Lipid species in human T-cell acute lymphoblastic leukemia cell lines

T-cell acute lymphoblastic leukemia cell lines were grown untreated in RPMI 1640 with fetal bovine serum. Lipids were extracted with isopropanol and measured by reversed-phase chromatography with targeted mass spectrometry in positive ion mode. Each sample represents a different cell line of this leukemia.

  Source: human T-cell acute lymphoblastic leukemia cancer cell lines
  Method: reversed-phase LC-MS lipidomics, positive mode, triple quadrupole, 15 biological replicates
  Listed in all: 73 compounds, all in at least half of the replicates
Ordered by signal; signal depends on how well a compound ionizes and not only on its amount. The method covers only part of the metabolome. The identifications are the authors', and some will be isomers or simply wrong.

  PC 34:1
  PC 36:2
  PC 32:0
  PC 32:1
  SM 34:1;O2
  PC 36:1
  SM 40:1;O2
  PC 34:2
  PC 36:4
  PC 38:5
  PC 38:4
  SM with a 22:1 acyl chain | detected in 14 of 15
  PC 36:3
  PC 38:6
  PC 38:2
  SM with a 24:1 acyl chain
  TG 52:2
  SM 34:2;O2
  TG 56:6 | detected in 13 of 15
  TG 54:2
  TG 54:3
  TG 56:8 | detected in 12 of 15
  LPC 20:3 | detected in 14 of 15
  TG 56:5 | detected in 13 of 15
  TG 52:1 | detected in 14 of 15
  TG 54:6
  TG 50:1
  TG 54:4
  TG 58:6
  LPC 18:0
  TG 58:7
  TG 56:7 | detected in 11 of 15
  TG 54:5
  DG 34:2
  TG 52:3
  LPC 16:0
  SM with a 14:0 acyl chain
  TG 56:4 | detected in 14 of 15
  PC 40:6
  TG 56:3 | detected in 14 of 15
  TG 58:8
  PC 32:2
  TG 50:2 | detected in 14 of 15
  TG 54:7 | detected in 13 of 15
  CE 18:1 | detected in 14 of 15
  TG 52:5 | detected in 14 of 15
  SM with a 18:1 acyl chain
  TG 52:4
  LPE 22:6
  LPC 20:4
  TG 48:1 | detected in 14 of 15
  TG 56:2 | detected in 12 of 15
  DG 34:1 | detected in 13 of 15
  TG 50:3 | detected in 14 of 15
  TG 48:2 | detected in 14 of 15
  DG 36:1 | detected in 14 of 15
  LPC 18:1
  LPE 18:0 | detected in 14 of 15
  CE 20:4 | detected in 13 of 15
  TG 54:1 | detected in 10 of 15
  SM with a 18:0 acyl chain | detected in 12 of 15
  LPE 18:1 | detected in 14 of 15
  TG 48:0 | detected in 12 of 15
  TG 46:1 | detected in 10 of 15
  CE 18:2 | detected in 13 of 15
  LPE 20:4 | detected in 13 of 15
  DG 36:2 | detected in 10 of 15
  TG 50:0 | detected in 8 of 15
  CE 16:1 | detected in 12 of 15
  LPE 16:0 | detected in 14 of 15
  CE 16:0 | detected in 12 of 15
  LPC 16:1 | detected in 12 of 15
  SM with a 18:2 acyl chain | detected in 8 of 15

PC 34:1 is clearly the strongest signal, and other phosphatidylcholines, including saturated PC 32:0, rank next, alongside the sphingomyelins SM 34:1;O2 and SM 40:1;O2. Polyunsaturated triglycerides such as TG 56:6 and TG 56:8 rank relatively high among the neutral lipids.